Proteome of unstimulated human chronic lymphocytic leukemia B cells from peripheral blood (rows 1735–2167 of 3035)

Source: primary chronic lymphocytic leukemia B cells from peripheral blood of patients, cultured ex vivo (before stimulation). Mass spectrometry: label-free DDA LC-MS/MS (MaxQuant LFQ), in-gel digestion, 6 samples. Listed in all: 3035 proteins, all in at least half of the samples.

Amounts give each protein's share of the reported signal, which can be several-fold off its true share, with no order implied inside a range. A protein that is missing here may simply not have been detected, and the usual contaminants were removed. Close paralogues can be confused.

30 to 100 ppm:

| Symbol | Name |
| --- | --- |
| AAAS | Aladin |
| ABRACL | Costars family protein ABRACL |
| ABRAXAS2 | BRISC complex subunit Abraxas 2 |
| ACAA1 | 3-ketoacyl-CoA thiolase, peroxisomal |
| ACOX3 | Peroxisomal acyl-coenzyme A oxidase 3 |
| ACSL3 | Fatty acid CoA ligase Acsl3 |
| ACTBL2 | Beta-actin-like protein 2 |
| ACTC1/ACTG2/ACTA1/… | Actin, alpha cardiac muscle 1 |
| ADO | 2-aminoethanethiol dioxygenase |
| ADRM1 | Proteasomal ubiquitin receptor ADRM1 |
| AHCYL1/AHCYL2 | S-adenosylhomocysteine hydrolase-like protein 1 |
| AIDA | Axin interactor, dorsalization-associated protein |
| ANKLE2 | Ankyrin repeat and LEM domain-containing protein 2 |
| APOOL | MICOS complex subunit MIC27 |
| ARF4 | ADP-ribosylation factor 4 |
| ARFGAP2 | ADP-ribosylation factor GTPase-activating protein 2 |
| ARFIP1 | Arfaptin-1 |
| ARGLU1 | Arginine and glutamate-rich protein 1 |
| ARHGAP30 | Rho GTPase-activating protein 30 |
| ARID1A | AT-rich interactive domain-containing protein 1A |
| ARMC8 | Armadillo repeat-containing protein 8 |
| ARPC1A | Actin-related protein 2/3 complex subunit 1A |
| ASMTL | Probable bifunctional dTTP/UTP pyrophosphatase/methyltransferase protein |
| ATOX1 | Copper transport protein ATOX1 |
| ATP5F1D | ATP synthase F(1) complex subunit delta, mitochondrial |
| ATP6V0D1 | V-type proton ATPase subunit d 1 |
| BANK1 | B-cell scaffold protein with ankyrin repeats |
| BASP1 | Brain acid soluble protein 1 |
| BCAT1 | Branched-chain-amino-acid aminotransferase, cytosolic |
| BCKDHA | 2-oxoisovalerate dehydrogenase subunit alpha, mitochondrial |
| BDH1 | D-beta-hydroxybutyrate dehydrogenase, mitochondrial |
| BLVRA | Biliverdin reductase A |
| BOP1 | Ribosome biogenesis protein BOP1 |
| BRI3BP | BRI3-binding protein |
| BTLA | B- and T-lymphocyte attenuator |
| C11orf68 | UPF0696 protein C11orf68 |
| C8orf82 | UPF0598 protein C8orf82 |
| CARMIL2 | Capping protein, Arp2/3 and myosin-I linker protein 2 |
| CASP1 | Caspase-1 |
| CBR4 | 3-oxoacyl-[acyl-carrier-protein] reductase |
| CCDC22 | Coiled-coil domain-containing protein 22 |
| CCDC47 | PAT complex subunit CCDC47 |
| CCDC50 | Coiled-coil domain-containing protein 50 |
| CCNK | Cyclin-K |
| CD19 | B-lymphocyte antigen CD19 |
| CD48 | CD48 antigen |
| CD5 | T-cell surface glycoprotein CD5 |
| CDIPT | CDP-diacylglycerol--inositol 3-phosphatidyltransferase |
| CDS2 | Phosphatidate cytidylyltransferase 2 |
| CDV3 | Protein CDV3 homolog |
| CGGBP1 | CGG triplet repeat-binding protein 1 |
| CHCHD2/CHCHD2P9 | Coiled-coil-helix-coiled-coil-helix domain-containing protein 2 |
| CHMP4B | Charged multivesicular body protein 4b |
| CIAPIN1 | Anamorsin |
| CKAP5 | Cytoskeleton-associated protein 5 |
| CLASP1 | CLIP-associating protein 1 |
| CLIP1 | CAP-Gly domain-containing linker protein 1 |
| CLN6 | Ceroid-lipofuscinosis neuronal protein 6 |
| CLPP | ATP-dependent Clp protease proteolytic subunit, mitochondrial |
| CNOT9 | CCR4-NOT transcription complex subunit 9 |
| CNPY2 | Protein canopy homolog 2 |
| COX6B1 | Cytochrome c oxidase subunit 6B1 |
| CPOX | Oxygen-dependent coproporphyrinogen-III oxidase, mitochondrial |
| CPPED1 | Serine/threonine-protein phosphatase CPPED1 |
| CRIP2 | Cysteine-rich protein 2 |
| CRYL1 | Lambda-crystallin homolog |
| CRYM | Ketimine reductase mu-crystallin |
| CSTF2T | Cleavage stimulation factor subunit 2 tau variant |
| CTNNBL1 | Beta-catenin-like protein 1 |
| CUL1 | Cullin-1 |
| CUL2 | Cullin-2 |
| CUL4A | Cullin-4A |
| CYP20A1 | Cytochrome P450 20A1 |
| DAP3 | Small ribosomal subunit protein mS29 |
| DBR1 | Lariat debranching enzyme |
| DCTN3 | Dynactin subunit 3 |
| DCTN4 | Dynactin subunit 4 |
| DHX30 | ATP-dependent RNA helicase DHX30 |
| DIP2B | Disco-interacting protein 2 homolog B |
| DLGAP4 | Disks large-associated protein 4 |
| DMAC2L | ATP synthase subunit s, mitochondrial |
| DNAJC7 | DnaJ homolog subfamily C member 7 |
| DOK3 | Docking protein 3 |
| DPP9 | Dipeptidyl peptidase 9 |
| DR1 | Protein Dr1 |
| ECPAS | Proteasome adapter and scaffold protein ECM29 |
| EIF2AK2 | Interferon-induced, double-stranded RNA-activated protein kinase |
| EIF2B1 | Translation initiation factor eIF2B subunit alpha |
| EIF3J | Eukaryotic translation initiation factor 3 subunit J |
| EIPR1 | EARP and GARP complex-interacting protein 1 |
| ELOC | Elongin-C |
| ERBIN | Erbin |
| ERH | Enhancer of rudimentary homolog |
| ETV6 | Transcription factor ETV6 |
| EXOSC2 | Exosome complex component RRP4 |
| EXOSC3 | Exosome complex component RRP40 |
| EXOSC6 | Exosome complex component MTR3 |
| EXOSC9 | Exosome complex component RRP45 |
| FAM162A | Protein FAM162A |
| FBLL1 | RNA 2'-O-methyltransferase FBLL1 |
| FBP1 | Fructose-1,6-bisphosphatase 1 |
| FCGR2B/FCGR2C | Low affinity immunoglobulin gamma Fc region receptor II-b |
| FCSK | L-fucose kinase |
| FHL1 | Four and a half LIM domains protein 1 |
| FLAD1 | FAD synthase |
| FUNDC2 | FUN14 domain-containing protein 2 |
| GAK | Cyclin-G-associated kinase |
| GCHFR | GTP cyclohydrolase 1 feedback regulatory protein |
| GFM1 | Elongation factor G, mitochondrial |
| GGA1 | ADP-ribosylation factor-binding protein GGA1 |
| GMFB | Glia maturation factor beta |
| GMPR2 | GMP reductase 2 |
| GORASP2 | Golgi reassembly-stacking protein 2 |
| GRIPAP1 | GRIP1-associated protein 1 |
| GRK6 | G protein-coupled receptor kinase 6 |
| GRPEL1 | GrpE protein homolog 1, mitochondrial |
| GRWD1 | Glutamate-rich WD repeat-containing protein 1 |
| GSDMD | Gasdermin-D |
| GSK3A | Glycogen synthase kinase-3 alpha |
| GTF2F2 | General transcription factor IIF subunit 2 |
| HAGH | Hydroxyacylglutathione hydrolase, mitochondrial |
| HDDC2 | 5'-deoxynucleotidase HDDC2 |
| HDGFL2 | Hepatoma-derived growth factor-related protein 2 |
| HDHD5 | Haloacid dehalogenase-like hydrolase domain-containing 5 |
| HLA-C | HLA class I histocompatibility antigen, C alpha chain |
| HLA-DMA | HLA class II histocompatibility antigen, DM alpha chain |
| HMOX2 | Heme oxygenase 2 |
| HTRA2 | Serine protease HTRA2, mitochondrial |
| IFI35 | Interferon-induced 35 kDa protein |
| IRAK4 | Interleukin-1 receptor-associated kinase 4 |
| IRF5 | Interferon regulatory factor 5 |
| KDM2A | Lysine-specific demethylase 2A |
| KDM3B | Lysine-specific demethylase 3B |
| KIF1B | Kinesin-like protein KIF1B |
| KLC1 | Kinesin light chain 1 |
| KYAT1 | Kynurenine--oxoglutarate transaminase 1 |
| LACTB2 | Endoribonuclease LACTB2 |
| LAGE3 | EKC/KEOPS complex subunit LAGE3 |
| LAS1L | Ribosomal biogenesis protein LAS1L |
| LCK | Tyrosine-protein kinase Lck |
| LIG3 | DNA ligase 3 |
| LMO7 | LIM domain only protein 7 |
| LRCH4 | Leucine-rich repeat and calponin homology domain-containing protein 4 |
| LRRC40 | Leucine-rich repeat-containing protein 40 |
| MAN2B1 | Lysosomal alpha-mannosidase |
| MAP3K5 | Mitogen-activated protein kinase kinase kinase 5 |
| MAPK15 | Mitogen-activated protein kinase 15 |
| MAPKAPK2 | MAP kinase-activated protein kinase 2 |
| MAPRE2 | Microtubule-associated protein RP/EB family member 2 |
| MBOAT7 | Membrane-bound acylglycerophosphatidylinositol O-acyltransferase MBOAT7 |
| MCU | Calcium uniporter protein, mitochondrial |
| MEMO1 | Protein MEMO1 |
| MEN1 | Menin |
| METTL14 | N(6)-adenosine-methyltransferase non-catalytic subunit METTL14 |
| METTL16 | RNA N(6)-adenosine-methyltransferase METTL16 |
| MLYCD | Malonyl-CoA decarboxylase, mitochondrial |
| MMUT | Methylmalonyl-CoA mutase, mitochondrial |
| MPDU1 | Mannose-P-dolichol utilization defect 1 protein |
| MPST | 3-mercaptopyruvate sulfurtransferase |
| MRI1 | Methylthioribose-1-phosphate isomerase |
| MRPL37 | Large ribosomal subunit protein mL37 |
| MRPL44 | Large ribosomal subunit protein mL44 |
| MRPS27 | Small ribosomal subunit protein mS27 |
| MSI2 | RNA-binding protein Musashi homolog 2 |
| MTX1 | Metaxin-1 |
| NAA10 | N-alpha-acetyltransferase 10 |
| NAA50 | N-alpha-acetyltransferase 50 |
| NADK2 | NAD kinase 2, mitochondrial |
| NAXD | ATP-dependent (S)-NAD(P)H-hydrate dehydratase |
| NDEL1 | Nuclear distribution protein nudE-like 1 |
| NDUFA11 | NADH dehydrogenase [ubiquinone] 1 alpha subcomplex subunit 11 |
| NDUFA12 | NADH dehydrogenase [ubiquinone] 1 alpha subcomplex subunit 12 |
| NDUFA7 | NADH dehydrogenase [ubiquinone] 1 alpha subcomplex subunit 7 |
| NDUFB11 | NADH dehydrogenase [ubiquinone] 1 beta subcomplex subunit 11, mitochondrial |
| NDUFB5 | NADH dehydrogenase [ubiquinone] 1 beta subcomplex subunit 5, mitochondrial |
| NDUFB9 | NADH dehydrogenase [ubiquinone] 1 beta subcomplex subunit 9 |
| NDUFS7 | NADH dehydrogenase [ubiquinone] iron-sulfur protein 7, mitochondrial |
| NDUFS8 | NADH dehydrogenase [ubiquinone] iron-sulfur protein 8, mitochondrial |
| NDUFV2 | NADH dehydrogenase [ubiquinone] flavoprotein 2, mitochondrial |
| NECAP2 | Adaptin ear-binding coat-associated protein 2 |
| NEK7/NEK6 | Serine/threonine-protein kinase Nek7 |
| NELFCD | Negative elongation factor C/D |
| NFS1 | Cysteine desulfurase |
| NHEJ1 | Non-homologous end-joining factor 1 |
| NIBAN3 | Protein Niban 3 |
| NIP7 | 60S ribosome subunit biogenesis protein NIP7 homolog |
| NLN | Neurolysin, mitochondrial |
| NMI | N-myc-interactor |
| NMNAT1 | Nicotinamide/nicotinic acid mononucleotide adenylyltransferase 1 |
| NRAS | GTPase NRas |
| NRF1 | Nuclear respiratory factor 1 |
| NSUN5 | 28S rRNA (cytosine-C(5))-methyltransferase |
| NT5C3A | Cytosolic 5'-nucleotidase 3A |
| NUBP1 | Cytosolic Fe-S cluster assembly factor NUBP1 |
| NUBP2 | Cytosolic Fe-S cluster assembly factor NUBP2 |
| NUDCD1 | NudC domain-containing protein 1 |
| NUP35 | Nucleoporin NUP35 |
| NUP37 | Nucleoporin Nup37 |
| NUP58 | Nucleoporin p58/p45 |
| OARD1 | ADP-ribose glycohydrolase OARD1 |
| OAS3 | 2'-5'-oligoadenylate synthase 3 |
| OCIAD1 | OCIA domain-containing protein 1 |
| OSBP | Oxysterol-binding protein 1 |
| OSBPL10 | Oxysterol-binding protein-related protein 10 |
| OSBPL8 | Oxysterol-binding protein-related protein 8 |
| PABPC4 | Polyadenylate-binding protein 4 |
| PAPSS1 | Bifunctional 3'-phosphoadenosine 5'-phosphosulfate synthase 1 |
| PARVG | Gamma-parvin |
| PBDC1 | Protein PBDC1 |
| PCCA | Propionyl-CoA carboxylase alpha chain, mitochondrial |
| PCCB | Propionyl-CoA carboxylase beta chain, mitochondrial |
| PDHX | Pyruvate dehydrogenase protein X component, mitochondrial |
| PDXP | Chronophin |
| PECAM1 | Platelet endothelial cell adhesion molecule |
| PFDN2 | Prefoldin subunit 2 |
| PGGHG | Protein-glucosylgalactosylhydroxylysine glucosidase |
| PHC3 | Polyhomeotic-like protein 3 |
| PHF5A | PHD finger-like domain-containing protein 5A |
| PI4K2A | Phosphatidylinositol 4-kinase type 2-alpha |
| PIK3CD | Phosphatidylinositol 4,5-bisphosphate 3-kinase catalytic subunit delta isoform |
| PMM2 | Phosphomannomutase 2 |
| PPAT | Amidophosphoribosyltransferase |
| PPIL3 | Peptidyl-prolyl cis-trans isomerase-like 3 |
| PPM1F | Protein phosphatase 1F |
| PPOX | Protoporphyrinogen oxidase |
| PPP4C | Serine/threonine-protein phosphatase 4 catalytic subunit |
| PPWD1 | Peptidylprolyl isomerase domain and WD repeat-containing protein 1 |
| PRPSAP1 | Phosphoribosyl pyrophosphate synthase-associated protein 1 |
| PRRC1 | Protein PRRC1 |
| PSD4 | PH and SEC7 domain-containing protein 4 |
| PSMB6 | Proteasome subunit beta type-6 |
| PSMB7 | Proteasome subunit beta type-7 |
| PSMD9 | 26S proteasome non-ATPase regulatory subunit 9 |
| PTCD3 | Small ribosomal subunit protein mS39 |
| PTPN2 | Tyrosine-protein phosphatase non-receptor type 2 |
| PURB | Transcriptional regulator protein Pur-beta |
| PYM1 | Partner of Y14 and mago |
| RAB11FIP1 | Rab11 family-interacting protein 1 |
| RAB43 | Ras-related protein Rab-43 |
| RAB8B | Ras-related protein Rab-8B |
| RABEP2 | Rab GTPase-binding effector protein 2 |
| RABGAP1L | Rab GTPase-activating protein 1-like |
| RAD23A | UV excision repair protein RAD23 homolog A |
| RBM26 | RNA-binding protein 26 |
| RBM27 | RNA-binding protein 27 |
| RBM42 | RNA-binding protein 42 |
| RBMXL1 | RNA binding motif protein, X-linked-like-1 |
| RDH11 | Retinol dehydrogenase 11 |
| RDH13 | Retinol dehydrogenase 13 |
| RFC2 | Replication factor C subunit 2 |
| RFC4 | Replication factor C subunit 4 |
| RFC5 | Replication factor C subunit 5 |
| RGS10 | Regulator of G-protein signaling 10 |
| RGS14 | Regulator of G-protein signaling 14 |
| RHOC | Rho-related GTP-binding protein RhoC |
| RHOT2 | Mitochondrial Rho GTPase 2 |
| RING1 | E3 ubiquitin-protein ligase RING1 |
| RNASE6 | Ribonuclease K6 |
| RNASEH2A | Ribonuclease H2 subunit A |
| RPAP3 | RNA polymerase II-associated protein 3 |
| RPL31 | Large ribosomal subunit protein eL31 |
| RPP30 | Ribonuclease P protein subunit p30 |
| RPS17 | Small ribosomal subunit protein eS17 |
| RPS25 | Small ribosomal subunit protein eS25 |
| RPS6KA1 | Ribosomal protein S6 kinase alpha-1 |
| RRAGA/RRAGB | Ras-related GTP-binding protein A |
| SAMD9 | Sterile alpha motif domain-containing protein 9 |
| SCIMP | SLP adapter and CSK-interacting membrane protein |
| SCO1 | Protein SCO1 homolog, mitochondrial |
| SDCBP | Syntenin-1 |
| SDHD | Succinate dehydrogenase [ubiquinone] cytochrome b small subunit, mitochondrial |
| SEPTIN11 | Septin-11 |
| SERPINH1 | Serpin H1 |
| SIPA1 | Signal-induced proliferation-associated protein 1 |
| SIT1 | Signaling threshold-regulating transmembrane adapter 1 |
| SLAMF6 | SLAM family member 6 |
| SLC2A1 | Solute carrier family 2, facilitated glucose transporter member 1 |
| SLC3A2 | Amino acid transporter heavy chain SLC3A2 |
| SMARCC1 | SWI/SNF complex subunit SMARCC1 |
| SNX12 | Sorting nexin-12 |
| SRRM1 | Serine/arginine repetitive matrix protein 1 |
| SRSF11 | Serine/arginine-rich splicing factor 11 |
| STAMBP | STAM-binding protein |
| STAT2 | Signal transducer and activator of transcription 2 |
| STMN1 | Stathmin |
| TACO1 | Translational activator of cytochrome c oxidase 1 |
| TASOR | Protein TASOR |
| TBC1D22A | TBC1 domain family member 22A |
| TBC1D5 | TBC1 domain family member 5 |
| TBRG4 | FAST kinase domain-containing protein 4 |
| TEP1 | Telomerase protein component 1 |
| THNSL1 | Threonine synthase-like 1 |
| THOC1 | THO complex subunit 1 |
| TIA1 | Cytotoxic granule associated RNA binding protein TIA1 |
| TMED8 | Protein TMED8 |
| TMEM11 | Transmembrane protein 11, mitochondrial |
| TMEM205 | Transmembrane protein 205 |
| TMEM33 | Transmembrane protein 33 |
| TMSB4X | Thymosin beta-4 |
| TMX3 | Protein disulfide-isomerase TMX3 |
| TNPO3 | Transportin-3 |
| TOLLIP | Toll-interacting protein |
| TOM1 | Target of Myb1 membrane trafficking protein |
| TP53RK | EKC/KEOPS complex subunit TP53RK |
| TRMT112 | Multifunctional methyltransferase subunit TRM112-like protein |
| TUBG1/TUBG2 | Tubulin gamma-1 chain |
| UBA5 | Ubiquitin-like modifier-activating enzyme 5 |
| UBE3A | Ubiquitin-protein ligase E3A |
| UBXN1 | UBX domain-containing protein 1 |
| UBXN7 | UBX domain-containing protein 7 |
| UFM1 | Ubiquitin-fold modifier 1 |
| UGDH | UDP-glucose 6-dehydrogenase |
| UHRF2 | E3 ubiquitin-protein ligase UHRF2 |
| UQCR10 | Cytochrome b-c1 complex subunit 9 |
| UQCRB | Cytochrome b-c1 complex subunit 7 |
| USP15 | Ubiquitin carboxyl-terminal hydrolase 15 |
| USP9X | Ubiquitin carboxyl-terminal hydrolase 9X |
| VAMP2/VAMP3 | Vesicle-associated membrane protein 2 |
| VPS11 | Vacuolar protein sorting-associated protein 11 homolog |
| VPS13C | Intermembrane lipid transfer protein VPS13C |
| VPS45 | Vacuolar protein sorting-associated protein 45 |
| VRK1 | Serine/threonine-protein kinase VRK1 |
| VWA8 | von Willebrand factor A domain-containing protein 8 |
| WASHC2C/WASHC2A | WASH complex subunit 2C |
| WBP11 | WW domain-binding protein 11 |
| WDFY1 | WD repeat and FYVE domain-containing protein 1 |
| WDR12 | Ribosome biogenesis protein WDR12 |
| WDR18 | WD repeat-containing protein 18 |
| WDR33 | pre-mRNA 3' end processing protein WDR33 |
| WDR37 | WD repeat-containing protein 37 |
| WDR44 | WD repeat-containing protein 44 |
| WRNIP1 | ATPase WRNIP1 |
| XAB2 | Pre-mRNA-splicing factor SYF1 |
| XPO5 | Exportin-5 |
| YLPM1 | YLP motif-containing protein 1 |
| YY1/YY2 | Transcriptional repressor protein YY1 |
| ZC3H11A | Zinc finger CCCH domain-containing protein 11A |
| ZC3H4 | Zinc finger CCCH domain-containing protein 4 |
| ZMPSTE24 | CAAX prenyl protease 1 homolog |

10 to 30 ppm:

| Gene | Protein name |
| --- | --- |
| ABCF3 | ATP-binding cassette sub-family F member 3 |
| ADA2 | Adenosine deaminase 2 |
| ANKFY1 | Rabankyrin-5 |
| APOO | MICOS complex subunit MIC26 |
| ARMC10 | Armadillo repeat-containing protein 10 |
| ATF7IP | Activating transcription factor 7-interacting protein 1 |
| ATP5MC1/ATP5MC2/ATP5MC3 | ATP synthase F(0) complex subunit C1, mitochondrial |
| BACH2 | Transcription regulator protein BACH2 |
| BST2 | Bone marrow stromal antigen 2 |
| CARMIL1 | F-actin-uncapping protein LRRC16A |
| CD180 | CD180 antigen |
| CHKB | Choline/ethanolamine kinase |
| CIAO1 | Probable cytosolic iron-sulfur protein assembly protein CIAO1 |
| CLYBL | Citramalyl-CoA lyase, mitochondrial |
| CTDP1 | RNA polymerase II subunit A C-terminal domain phosphatase |
| DAD1 | Dolichyl-diphosphooligosaccharide--protein glycosyltransferase subunit DAD1 |
| DNAJC13 | DnaJ homolog subfamily C member 13 |
| DTD1 | D-aminoacyl-tRNA deacylase 1 |
| ELP1 | Elongator complex protein 1 |
| EXOC2 | Exocyst complex component 2 |
| FAHD1 | Oxaloacetate tautomerase FAHD1, mitochondrial |
| FKBP8 | Peptidyl-prolyl cis-trans isomerase FKBP8 |
| FTO | Alpha-ketoglutarate-dependent dioxygenase FTO |
| FYCO1 | FYVE and coiled-coil domain-containing protein 1 |
| GATAD2A | Transcriptional repressor p66-alpha |
| GCA | Grancalcin |
| GCDH | Glutaryl-CoA dehydrogenase, mitochondrial |
| GRAP | GRB2-related adapter protein |
| HAT1 | Histone acetyltransferase type B catalytic subunit |
| HDAC2 | Histone deacetylase 2 |
| HDDC3 | Guanosine-3',5'-bis(diphosphate) 3'-pyrophosphohydrolase MESH1 |
| IGHG1 | Immunoglobulin heavy constant gamma 1 |
| IRF9 | Interferon regulatory factor 9 |
| ITSN2 | Intersectin-2 |
| KAT7 | Histone acetyltransferase KAT7 |
| KGD4 | Alpha-ketoglutarate dehydrogenase component 4 |
| KMT2A | Histone-lysine N-methyltransferase 2A |
| KPNA3 | Importin subunit alpha-4 |
| LAMP2 | Lysosome-associated membrane glycoprotein 2 |
| LIPA | Lysosomal acid lipase/cholesteryl ester hydrolase |
| MANF | Mesencephalic astrocyte-derived neurotrophic factor |
| MESD | LRP chaperone MESD |
| MIDEAS | Mitotic deacetylase-associated SANT domain protein |
| MORF4L1 | Mortality factor 4-like protein 1 |
| MRPL1 | Large ribosomal subunit protein uL1m |
| MRPL39 | Large ribosomal subunit protein mL39 |
| MRTO4 | mRNA turnover protein 4 homolog |
| MYO1C | Unconventional myosin-Ic |
| NCF4 | Neutrophil cytosol factor 4 |
| NCLN | BOS complex subunit NCLN |
| NDRG1 | Protein NDRG1 |
| NFYC | Nuclear transcription factor Y subunit gamma |
| NISCH | Nischarin |
| NME3 | Nucleoside diphosphate kinase 3 |
| NOC2L | Nucleolar complex protein 2 homolog |
| NOLC1 | Nucleolar and coiled-body phosphoprotein 1 |
| PANK2 | Pantothenate kinase 2, mitochondrial |
| PARP9 | Protein mono-ADP-ribosyltransferase PARP9 |
| PIK3C3 | Phosphatidylinositol 3-kinase catalytic subunit type 3 |
| PNKP | Bifunctional polynucleotide phosphatase/kinase |
| POLR2G | DNA-directed RNA polymerase II subunit RPB7 |
| PPIH | Peptidyl-prolyl cis-trans isomerase H |
| PPP6R3 | Serine/threonine-protein phosphatase 6 regulatory subunit 3 |
| RAB4B | Ras-related protein Rab-4B |
| RAP2C/RAP2B/RAP2A | Ras-related protein Rap-2c |
| RBM12B | RNA-binding protein 12B |
| RFC3 | Replication factor C subunit 3 |
| RNASEH2C | Ribonuclease H2 subunit C |
| RRM2B | Ribonucleoside-diphosphate reductase subunit M2 B |
| RTF2 | Replication termination factor 2 |
| S100A10 | Protein S100-A10 |
| SAFB2 | Scaffold attachment factor B2 |
| SCP2 | Sterol carrier protein 2 |
| SEC24B | Protein transport protein Sec24B |
| SF3B5 | Splicing factor 3B subunit 5 |
| SIRT5 | NAD-dependent protein deacylase sirtuin-5, mitochondrial |
| SLC25A20 | Mitochondrial carnitine/acylcarnitine carrier protein |
| SLC44A2 | Choline transporter-like protein 2 |
| SNRPC | U1 small nuclear ribonucleoprotein C |
| STK38 | Serine/threonine-protein kinase 38 |
| STXBP3 | Syntaxin-binding protein 3 |
| TBC1D1 | TBC1 domain family member 1 |
| TBC1D15 | TBC1 domain family member 15 |
| TIGAR | Fructose-2,6-bisphosphatase TIGAR |
| TREX1 | Three-prime repair exonuclease 1 |
| TRIP12 | E3 ubiquitin-protein ligase TRIP12 |
| TRMT1L | tRNA (guanine(27)-N(2))-dimethyltransferase |
| TRMT6 | tRNA (adenine(58)-N(1))-methyltransferase non-catalytic subunit TRM6 |
| TUBB4A | Tubulin beta-4A chain |
| VBP1 | Prefoldin subunit 3 |
| VPS18 | Vacuolar protein sorting-associated protein 18 homolog |
| WARS2 | Tryptophan--tRNA ligase, mitochondrial |
| ZHX2 | Zinc fingers and homeoboxes protein 2 |
| ZNF326 | DBIRD complex subunit ZNF326 |